== TMEM119, Uncharacterized protein, Sus scrofa ==

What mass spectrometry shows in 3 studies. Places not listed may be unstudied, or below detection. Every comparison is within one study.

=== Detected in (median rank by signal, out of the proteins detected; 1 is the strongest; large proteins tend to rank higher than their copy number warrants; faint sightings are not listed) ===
  airway leukocytes; rank 1600 of 2400 (1 study)
  lung; rank 2600 of 6100 (1 study)
  left atrium; rank 2800 of 5200 (1 study)
  right atrium; rank 2800 of 5200 (1 study)
  right ventricle; rank 3000 of 5000 (1 study)
  left ventricle; rank 3400 of 5000 (1 study)